# Putative tetratricopeptide repeat protein 1 (A0A0K8RG60), Ixodes ricinus

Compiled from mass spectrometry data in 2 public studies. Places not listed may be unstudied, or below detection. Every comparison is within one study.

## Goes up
- two days of feeding vs unfed — midgut of Ixodes ricinus nymphs — quantified only in 2 days fed (n=3)
- 3 days of feeding vs unfed — midgut of adult female Ixodes ricinus ticks — quantified only in 3 days fed (n=3)
- 5 days of feeding vs unfed — midgut of adult female Ixodes ricinus ticks — quantified only in 5 days fed (n=3)